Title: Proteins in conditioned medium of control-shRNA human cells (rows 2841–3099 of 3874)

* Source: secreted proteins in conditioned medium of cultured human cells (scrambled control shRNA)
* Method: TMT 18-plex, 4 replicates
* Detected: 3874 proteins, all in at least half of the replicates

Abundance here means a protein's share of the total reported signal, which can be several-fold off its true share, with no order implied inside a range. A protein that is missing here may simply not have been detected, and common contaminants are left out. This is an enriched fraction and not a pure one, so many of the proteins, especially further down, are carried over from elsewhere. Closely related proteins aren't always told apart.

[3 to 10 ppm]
* AAR2 Protein AAR2 homolog
* ADRM1 Proteasomal ubiquitin receptor ADRM1: known location: cytoplasm and nucleus
* AIDA Axin interactor, dorsalization-associated protein
* AK4 Adenylate kinase 4, mitochondrial: known location: mitochondrion
* ANTXR1 Anthrax toxin receptor 1: known location: cell membrane and cell projection
* APAF1 Apoptotic protease-activating factor 1: known location: cytoplasm
* ARFGEF1 Brefeldin A-inhibited guanine nucleotide-exchange protein 1: known location: cytoplasm and perinuclear region
* ARHGAP29 Rho GTPase-activating protein 29
* ARHGEF2 Rho guanine nucleotide exchange factor 2: known location: cytoplasm and cytoskeleton
* ASAP1 Arf-GAP with SH3 domain, ANK repeat and PH domain-containing protein 1: known location: cytoplasm and membrane
* ASCC1 Activating signal cointegrator 1 complex subunit 1: known location: nucleus
* ATE1 Arginyl-tRNA--protein transferase 1: known location: nucleus and cytoplasm
* ATP2B1 Plasma membrane calcium-transporting ATPase 1: known location: cell membrane and basolateral cell membrane
* ATP5F1D ATP synthase F(1) complex subunit delta, mitochondrial: known location: mitochondrion
* ATP6V1H V-type proton ATPase subunit H: known location: cytoplasmic vesicle and clathrin-coated vesicle membrane
* BCAR1 Breast cancer anti-estrogen resistance protein 1: known location: cell junction and focal adhesion
* BOP1 Ribosome biogenesis protein BOP1: known location: nucleus and nucleolus
* BRCC3 Lys-63-specific deubiquitinase BRCC36: known location: nucleus and cytoplasm
* C11orf98 Uncharacterized protein C11orf98
* CARHSP1 Calcium-regulated heat-stable protein 1: known location: cytoplasm and p-body
* CASP8 Caspase-8: known location: cytoplasm and nucleus
* CCDC22 Coiled-coil domain-containing protein 22: known location: endosome and cytoplasm
* CCDC43 Coiled-coil domain-containing protein 43
* CCDC47 PAT complex subunit CCDC47: known location: endoplasmic reticulum and rough endoplasmic reticulum membrane
* CCDC9 Coiled-coil domain-containing protein 9
* CCNB1 G2/mitotic-specific cyclin-B1: known location: cytoplasm and nucleus
* CD276 CD276 antigen: known location: membrane
* CEMIP Cell migration-inducing and hyaluronan-binding protein: known location: nucleus and cytoplasm
* CHAF1B Chromatin assembly factor 1 subunit B: known location: nucleus and cytoplasm
* CHD5 Chromodomain-helicase-DNA-binding protein 5: known location: nucleus and chromosome
* CHMP2B Charged multivesicular body protein 2b: known location: cytoplasm and cytosol
* CLIP2 CAP-Gly domain-containing linker protein 2: known location: cytoplasm and cytoskeleton
* CLPP ATP-dependent Clp protease proteolytic subunit, mitochondrial: known location: mitochondrion
* CLPX ATP-dependent clpX-like chaperone, mitochondrial: known location: mitochondrion
* COL11A1 Collagen alpha-1(XI) chain: known location: secreted and extracellular space
* COL6A3 Collagen alpha-3(VI) chain: known location: secreted and extracellular space
* COPS7B COP9 signalosome complex subunit 7b: known location: cytoplasm and nucleus
* CORO7 Coronin-7: known location: Golgi and cytoplasmic vesicle
* COX6B1 Cytochrome c oxidase subunit 6B1: known location: mitochondrion
* CTNNB1 Catenin beta-1: known location: cytoplasm and nucleus
* CTNND1 Catenin delta-1: known location: cell junction and adherens junction
* DCTN4 Dynactin subunit 4: known location: cytoplasm and cytoskeleton
* DCTPP1 dCTP pyrophosphatase 1: known location: mitochondrion and nucleus
* DICER1 Endoribonuclease Dicer: known location: cytoplasm and perinuclear region
* DNAJB4 DnaJ homolog subfamily B member 4: known location: cytoplasm and cell membrane
* DNAJB6 DnaJ homolog subfamily B member 6: known location: cytoplasm and perinuclear region
* DNAJC13 DnaJ homolog subfamily C member 13: known location: early endosome and early endosome membrane
* DNAJC17 DnaJ homolog subfamily C member 17: known location: cytoplasm and nucleus
* DNAJC2 DnaJ homolog subfamily C member 2: known location: nucleus and cytoplasm
* DOCK1 Dedicator of cytokinesis protein 1: known location: cytoplasm and membrane
* DPH5 Diphthine methyl ester synthase
* DPP8 Dipeptidyl peptidase 8: known location: cytoplasm
* DTD2 D-aminoacyl-tRNA deacylase 2: known location: cytoplasm
* DVL2 Segment polarity protein dishevelled homolog DVL-2: known location: cell membrane and cytoplasm
* ECE1 Endothelin-converting enzyme 1: known location: cell membrane
* EGLN1 Egl nine homolog 1: known location: cytoplasm and nucleus
* EHBP1 EH domain-binding protein 1: known location: cytoplasm and membrane
* EHBP1L1 EH domain-binding protein 1-like protein 1: known location: endosome
* EIF2AK2 Interferon-induced, double-stranded RNA-activated protein kinase: known location: cytoplasm and nucleus
* EIF2B2 Translation initiation factor eIF2B subunit beta: known location: cytoplasm and cytosol
* ELOA Elongin-A: known location: nucleus
* ELP1 Elongator complex protein 1: known location: cytoplasm and nucleus
* EMG1 Ribosomal RNA small subunit methyltransferase NEP1: known location: nucleus and nucleolus
* ENAH Protein enabled homolog: known location: cytoplasm and cytoskeleton
* F11 Coagulation factor XI: known location: secreted
* FAF2 FAS-associated factor 2: known location: cytoplasm and lipid droplet
* FAM114A1 Protein NOXP20: known location: cytoplasm
* FAM120A Constitutive coactivator of PPAR-gamma-like protein 1: known location: cytoplasm and cell membrane
* FTSJ3 pre-rRNA 2'-O-ribose RNA methyltransferase FTSJ3: known location: nucleus and nucleolus
* GALK1 Galactokinase
* GALNT1 Polypeptide N-acetylgalactosaminyltransferase 1: known location: Golgi and secreted
* GBF1 Golgi-specific brefeldin A-resistance guanine nucleotide exchange factor 1: known location: Golgi and endoplasmic reticulum
* GCNT2 N-acetyllactosaminide beta-1,6-N-acetylglucosaminyl-transferase: known location: Golgi
* GDF15 Growth/differentiation factor 15: known location: secreted
* GEMIN4 Gem-associated protein 4: known location: cytoplasm and nucleus
* GIGYF2 GRB10-interacting GYF protein 2
* GINS3 DNA replication complex GINS protein PSF3: known location: nucleus and chromosome
* GLMP Glycosylated lysosomal membrane protein: known location: lysosome
* GLTP Glycolipid transfer protein: known location: cytoplasm
* GMPPA Mannose-1-phosphate guanylyltransferase regulatory subunit alpha: known location: cytoplasm
* GOLIM4 Golgi integral membrane protein 4: known location: Golgi and endosome membrane
* GPX4 Phospholipid hydroperoxide glutathione peroxidase GPX4: known location: mitochondrion and cytoplasm
* GSTM4 Glutathione S-transferase Mu 4: known location: cytoplasm
* GTF2A1 Transcription initiation factor IIA subunit 1: known location: nucleus
* GUK1 Guanylate kinase: known location: photoreceptor inner segment and cytoplasm
* HGH1 Protein HGH1 homolog
* HMGA2 High mobility group protein HMGI-C: known location: nucleus
* HMGN5 High mobility group nucleosome-binding domain-containing protein 5: known location: nucleus
* HPF1 Histone PARylation factor 1: known location: chromosome and nucleus
* HSPB8 Heat shock protein beta-8: known location: cytoplasm and nucleus
* HTATIP2 Protein HTATIP2: known location: cytoplasm
* HTT Huntingtin: known location: cytoplasm and nucleus
* INHBA Inhibin beta A chain: known location: secreted
* IRF2BPL Probable E3 ubiquitin-protein ligase IRF2BPL: known location: nucleus
* IRF3 Interferon regulatory factor 3: known location: cytoplasm and nucleus
* ITGA5 Integrin alpha-5: known location: cell membrane and cell junction
* ITSN2 Intersectin-2: known location: cytoplasm
* IVD Isovaleryl-CoA dehydrogenase, mitochondrial: known location: mitochondrion
* KHK Ketohexokinase
* KIF14 Kinesin-like protein KIF14: known location: nucleus and cytoplasm
* KIF2C Kinesin-like protein KIF2C: known location: cytoplasm and cytoskeleton
* LAGE3 EKC/KEOPS complex subunit LAGE3: known location: cytoplasm and nucleus
* LIMD2 LIM domain-containing protein 2: known location: cytoplasm and nucleus
* LPXN Leupaxin: known location: cytoplasm and cell junction
* LSG1 Large subunit GTPase 1 homolog: known location: cytoplasm and endoplasmic reticulum
* LTBP3 Latent-transforming growth factor beta-binding protein 3: known location: secreted and extracellular space
* LYZ Lysozyme C: known location: secreted
* MAMDC2 MAM domain-containing protein 2: known location: secreted and extracellular space
* MANEA Glycoprotein endo-alpha-1,2-mannosidase: known location: Golgi
* MAP4K5 Mitogen-activated protein kinase kinase kinase kinase 5: known location: cytoplasm
* MBP Myelin basic protein: known location: myelin membrane and nucleus
* MED20 Mediator of RNA polymerase II transcription subunit 20: known location: nucleus
* METTL14 N(6)-adenosine-methyltransferase non-catalytic subunit METTL14: known location: nucleus
* METTL26 Methyltransferase-like 26
* METTL5 rRNA N(6)-adenosine-methyltransferase METTL5: known location: nucleus and presynapse
* MGLL Monoglyceride lipase: known location: cytoplasm and cytosol
* Mgu Uroporphyrinogen-III synthase: known location: cytoplasm and cytosol
* MIA3 Transport and Golgi organization protein 1 homolog: known location: endoplasmic reticulum
* MID1 E3 ubiquitin-protein ligase Midline-1: known location: cytoplasm and cytoskeleton
* MPDZ Multiple PDZ domain protein: known location: cell membrane and apical cell membrane
* MRE11 Double-strand break repair protein MRE11: known location: nucleus and chromosome
* MSTO1 Protein misato homolog 1: known location: mitochondrion and cytoplasm
* MT1L Metallothionein-1L
* MTA1 Metastasis-associated protein MTA1: known location: nucleus and cytoplasm
* MTMR1 Phosphatidylinositol-3-phosphate phosphatase MTMR1: known location: cell membrane and cytoplasm
* MYO18A Unconventional myosin-XVIIIa: known location: Golgi and cytoplasm
* MYO1B Unconventional myosin-Ib
* MYO1C Unconventional myosin-Ic: known location: cytoplasm and nucleus
* NAPB Beta-soluble NSF attachment protein: known location: membrane
* NAT10 RNA cytidine acetyltransferase: known location: nucleus and nucleolus
* NEDD1 Protein NEDD1: known location: cytoplasm and cytoskeleton
* NELFE Negative elongation factor E: known location: nucleus and chromosome
* NGLY1 Peptide-N(4)-(N-acetyl-beta-glucosaminyl)asparagine amidase: known location: cytoplasm
* NHP2 H/ACA ribonucleoprotein complex subunit 2: known location: nucleus and nucleolus
* NIN Ninein: known location: cytoplasm and cytoskeleton
* NKRF NF-kappa-B-repressing factor: known location: nucleus and nucleolus
* NMT2 Glycylpeptide N-tetradecanoyltransferase 2: known location: cytoplasm and membrane
* NOP16 Nucleolar protein 16: known location: nucleus and nucleolus
* NSRP1 Nuclear speckle splicing regulatory protein 1: known location: nucleus
* NTAN1 Protein N-terminal asparagine amidohydrolase: known location: cytoplasm
* NUDT16 U8 snoRNA-decapping enzyme: known location: nucleus and nucleoplasm
* OGDH 2-oxoglutarate dehydrogenase complex component E1: known location: mitochondrion and nucleus
* OSBPL1A Oxysterol-binding protein-related protein 1: known location: late endosome
* OSBPL8 Oxysterol-binding protein-related protein 8: known location: endoplasmic reticulum and nucleus
* OTUD4 OTU domain-containing protein 4: known location: cytoplasm and nucleus
* PACSIN3 Protein kinase C and casein kinase substrate in neurons protein 3: known location: cytoplasm and cell membrane
* PCYT1A Choline-phosphate cytidylyltransferase A: known location: cytoplasm and cytosol
* PDCD2L Programmed cell death protein 2-like
* PDCD4 Programmed cell death protein 4: known location: nucleus and cytoplasm
* PDS5A Sister chromatid cohesion protein PDS5 homolog A: known location: nucleus
* PDXDC1 Pyridoxal-dependent decarboxylase domain-containing protein 1
* PELO Protein pelota homolog: known location: cytoplasm
* PGLYRP2 N-acetylmuramoyl-L-alanine amidase: known location: secreted and membrane
* PGRMC2 Membrane-associated progesterone receptor component 2: known location: membrane and nucleus
* PIK3R4 Phosphoinositide 3-kinase regulatory subunit 4: known location: late endosome and cytoplasmic vesicle
* PIP4K2B Phosphatidylinositol 5-phosphate 4-kinase type-2 beta: known location: endoplasmic reticulum and cell membrane
* PLEKHA6 Pleckstrin homology domain-containing family A member 6
* PMVK Phosphomevalonate kinase: known location: cytoplasm and cytosol
* PNN Pinin: known location: nucleus and cell junction
* POLR1A DNA-directed RNA polymerase I subunit RPA1: known location: nucleus and nucleolus
* POLR1B DNA-directed RNA polymerase I subunit RPA2: known location: nucleus and nucleolus
* POLR2D DNA-directed RNA polymerase II subunit RPB4: known location: nucleus
* PPP6R3 Serine/threonine-protein phosphatase 6 regulatory subunit 3: known location: cytoplasm and nucleus
* PRPF6 Pre-mRNA-processing factor 6: known location: nucleus and nucleoplasm
* PTP4A1 Protein tyrosine phosphatase type IVA 1: known location: cell membrane and early endosome
* PTP4A2 Protein tyrosine phosphatase type IVA 2: known location: cell membrane and early endosome
* RAB11FIP1 Rab11 family-interacting protein 1: known location: recycling endosome and cytoplasmic vesicle
* RAB22A Ras-related protein Rab-22A: known location: endosome membrane and cell membrane
* RAB23 Ras-related protein Rab-23: known location: cell membrane and cytoplasm
* RABEPK Rab9 effector protein with kelch motifs: known location: cytoplasm and endosome membrane
* RANBP9 Ran-binding protein 9: known location: cytoplasm and nucleus
* RAP2A Ras-related protein Rap-2a: known location: midbody and cell projection
* RAPH1 Ras-associated and pleckstrin homology domains-containing protein 1: known location: cell membrane and cell projection
* RBM14 RNA-binding protein 14: known location: nucleus and nucleolus
* RBM27 RNA-binding protein 27: known location: cytoplasm and nucleus
* RNF213 E3 ubiquitin-protein ligase RNF213: known location: cytoplasm and cytosol
* RNF214 RING finger protein 214
* RPAP1 RNA polymerase II-associated protein 1: known location: nucleus
* RPP40 Ribonuclease P protein subunit p40: known location: nucleus and nucleolus
* RPS6KA3 Ribosomal protein S6 kinase alpha-3: known location: nucleus and cytoplasm
* RUFY3 Protein RUFY3: known location: cytoplasm and endomembrane system
* SCARB2 Lysosome membrane protein 2: known location: lysosome
* SCG2 Secretogranin-2: known location: secreted
* SCP2 Sterol carrier protein 2: known location: peroxisome and cytoplasm
* SDSL Serine dehydratase-like
* SEC24B Protein transport protein Sec24B: known location: cytoplasmic vesicle and copii-coated vesicle membrane
* SEMA4D Semaphorin-4D: known location: cell membrane
* SF3B5 Splicing factor 3B subunit 5: known location: nucleus
* SH3GLB2 Endophilin-B2: known location: cytoplasm
* SKIC8 Superkiller complex protein 8: known location: nucleus and cytoplasm
* SLC39A10 Zinc transporter ZIP10: known location: cell membrane and apical cell membrane
* SMAD3 Mothers against decapentaplegic homolog 3: known location: cytoplasm and nucleus
* SMARCA4 SWI/SNF-related matrix-associated actin-dependent regulator of chromatin subfamily A member 4: known location: nucleus
* SMARCE1 SWI/SNF-related matrix-associated actin-dependent regulator of chromatin subfamily E member 1: known location: nucleus
* SMTN Smoothelin: known location: cytoplasm and cytoskeleton
* SNAP29 Synaptosomal-associated protein 29: known location: cytoplasm and Golgi
* SON Protein SON: known location: nucleus
* SPECC1L Cytospin-A: known location: cytoplasm and cytoskeleton
* SRC Proto-oncogene tyrosine-protein kinase Src: known location: cell membrane and mitochondrion
* SRGAP1 SLIT-ROBO Rho GTPase-activating protein 1
* SRGAP2 SLIT-ROBO Rho GTPase-activating protein 2: known location: cell membrane and cell projection
* ST3GAL1 CMP-N-acetylneuraminate-beta-galactosamide-alpha-2,3-sialyltransferase 1: known location: Golgi and secreted
* STAG1 Cohesin subunit SA-1: known location: nucleus and chromosome
* STAT5B Signal transducer and activator of transcription 5B: known location: cytoplasm and nucleus
* STK38 Serine/threonine-protein kinase 38: known location: nucleus and cytoplasm
* STX3 Syntaxin-3: known location: apical cell membrane and nucleus
* STX7 Syntaxin-7: known location: early endosome membrane
* SUCLA2 Succinate--CoA ligase [ADP-forming] subunit beta, mitochondrial: known location: mitochondrion
* TACO1 Translational activator of cytochrome c oxidase 1: known location: mitochondrion
* TARDBP TAR DNA-binding protein 43: known location: nucleus and cytoplasm
* TAX1BP1 Tax1-binding protein 1: known location: cytoplasm and mitochondrion
* TAX1BP3 Tax1-binding protein 3: known location: cytoplasm and nucleus
* TBC1D24 TBC1 domain family member 24: known location: cell membrane and cytoplasm
* TBC1D9B TBC1 domain family member 9B: known location: membrane
* TBL3 Transducin beta-like protein 3: known location: nucleus and nucleolus
* TENM3 Teneurin-3: known location: cell membrane and cell projection
* TEX10 Testis-expressed protein 10: known location: nucleus and nucleoplasm
* THG1L Probable tRNA(His) guanylyltransferase: known location: cytoplasm and mitochondrion
* TIMM44 Mitochondrial import inner membrane translocase subunit TIM44: known location: mitochondrion
* TMA16 Translation machinery-associated protein 16: known location: nucleus
* TMTC3 Protein O-mannosyl-transferase TMTC3: known location: membrane and endoplasmic reticulum
* TOE1 Target of EGR1 protein 1: known location: nucleus and nucleolus
* TPK1 Thiamine pyrophosphokinase 1
* TPX2 Targeting protein for Xklp2: known location: nucleus and cytoplasm
* TRAFD1 TRAF-type zinc finger domain-containing protein 1
* TRAPPC4 Trafficking protein particle complex subunit 4: known location: postsynaptic cell membrane and Golgi
* TRIM33 E3 ubiquitin-protein ligase TRIM33: known location: nucleus
* TRMT112 Multifunctional methyltransferase subunit TRM112-like protein: known location: nucleus and nucleoplasm
* TSEN54 tRNA-splicing endonuclease subunit Sen54: known location: nucleus and nucleolus
* TSPAN6 Tetraspanin-6: known location: membrane
* TTLL12 Tubulin--tyrosine ligase-like protein 12: known location: cytoplasm and midbody
* TXNL4B Thioredoxin-like protein 4B: known location: nucleus
* UBA7 Ubiquitin-like modifier-activating enzyme 7: known location: cytoplasm and nucleus
* UBQLN4 Ubiquilin-4: known location: nucleus and cytoplasm
* UFL1 E3 UFM1-protein ligase 1: known location: endoplasmic reticulum and cytoplasm
* UNC13D Protein unc-13 homolog D: known location: cytoplasm and membrane
* USP11 Ubiquitin carboxyl-terminal hydrolase 11: known location: nucleus and cytoplasm
* USP4 Ubiquitin carboxyl-terminal hydrolase 4: known location: cytoplasm and nucleus
* UTP25 U3 small nucleolar RNA-associated protein 25 homolog: known location: nucleus and nucleolus
* UTP4 U3 small nucleolar RNA-associated protein 4 homolog: known location: nucleus and nucleolus
* VPS25 Vacuolar protein-sorting-associated protein 25: known location: cytoplasm and endosome membrane
* VPS33B Vacuolar protein sorting-associated protein 33B: known location: late endosome membrane and lysosome
* VPS51 Vacuolar protein sorting-associated protein 51 homolog: known location: Golgi and recycling endosome
* VWF von Willebrand factor: known location: secreted and extracellular space
* WAPL Wings apart-like protein homolog: known location: nucleus and chromosome
* WBP11 WW domain-binding protein 11: known location: nucleus and cytoplasm
* WBP4 WW domain-binding protein 4: known location: nucleus
* WDR33 pre-mRNA 3' end processing protein WDR33: known location: nucleus
* WDR45 WD repeat domain phosphoinositide-interacting protein 4: known location: preautophagosomal structure and cytoplasm
* WDR55 WD repeat-containing protein 55: known location: nucleus and nucleolus
* WTAP Pre-mRNA-splicing regulator WTAP: known location: nucleus and nucleoplasm
* XPO4 Exportin-4: known location: cytoplasm and nucleus
* XXYLT1 Xyloside xylosyltransferase 1: known location: endoplasmic reticulum
* YJU2 Splicing factor YJU2: known location: nucleus
* YPEL5 Protein yippee-like 5: known location: nucleus and cytoplasm
* ZC3H13 Zinc finger CCCH domain-containing protein 13: known location: nucleus and nucleoplasm
* ZC3H14 Zinc finger CCCH domain-containing protein 14: known location: nucleus and cytoplasm
* ZNF638 Zinc finger protein 638: known location: nucleus
* ZRANB2 Zinc finger Ran-binding domain-containing protein 2: known location: nucleus